Thrombospondin-related apical membrane protein (PF3D7_1218000), Plasmodium falciparum [Q8I5M8]

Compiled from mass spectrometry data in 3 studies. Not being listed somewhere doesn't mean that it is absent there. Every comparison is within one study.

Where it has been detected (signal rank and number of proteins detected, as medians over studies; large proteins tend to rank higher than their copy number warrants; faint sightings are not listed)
  cultured cells (Plasmodium falciparum with Homo sapiens) [no. 800 of 2500 (1 study)]
  gametocytes [no. 2000 of 4300 (1 study)]
  cultured cells [no. 2600 of 4100 (1 study)]

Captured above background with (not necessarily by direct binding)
  anti-HA immunoprecipitates from saponin-lysed Plasmodium falciparum 3D7 schizonts grown in human erythrocytes | HA-tagged CyRPA pull-down vs untagged control, both DSP crosslinked | quantified only in CyRPA DSP (n=3)
  anti-HA immunoprecipitates from saponin-lysed Plasmodium falciparum 3D7 schizonts grown in human erythrocytes | HA-tagged PfRh5 pull-down vs untagged control, both DSP crosslinked | quantified only in Rh5 DSP (n=3)